**Danio rerio mrpl13 (Large ribosomal subunit protein uL13m)**

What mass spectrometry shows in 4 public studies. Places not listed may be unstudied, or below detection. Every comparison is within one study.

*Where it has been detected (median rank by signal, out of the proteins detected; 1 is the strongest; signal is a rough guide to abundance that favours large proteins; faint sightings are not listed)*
* PAC2 cells  rank 2200 of 6400 (1 study)
* ventricle  rank 2300 of 5000 (1 study)
* liver  rank 2800 of 5200 (1 study)
* atrium  rank 3000 of 5300 (1 study)
* larval trunk  rank 3400 of 5700 (1 study)

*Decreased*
* zebrafish PAC2 embryonic cell line cultured cells | day 28 (late stationary phase) vs day 4 (early exponential phase) | 2x (n=3)
* zebrafish PAC2 embryonic cell line cultured cells | day 18 (early stationary phase) vs day 7 (mid-exponential phase) | 2.2x (n=3)